## Histidine ammonia-lyase (hutH), Klebsiella pneumoniae [A6T6L1]

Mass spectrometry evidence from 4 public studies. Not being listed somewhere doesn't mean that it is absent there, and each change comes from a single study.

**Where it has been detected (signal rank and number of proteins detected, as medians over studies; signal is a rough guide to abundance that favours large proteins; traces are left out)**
  cultured cells; #330 of 1500 (4 studies, 110 to 770)

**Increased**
  Klebsiella pneumoniae strain AJ055 bacterial cultures | human serum vs RPMI 1640 medium (2 h) | 1.6-fold (n=6)
  PaDBS1R1-resistant Klebsiella pneumoniae grown in LB medium vs PaDBS1R1-sensitive Klebsiella pneumoniae grown in LB medium | resistant vs sensitive strain, both grown with 5.8 µmol/L PaDBS1R1 | 7.3-fold (n=3)

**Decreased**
  PaDBS1R1-sensitive Klebsiella pneumoniae grown in LB medium | PaDBS1R1 (5.8 µmol/L) vs untreated, in sensitive strain | 5-fold (n=3)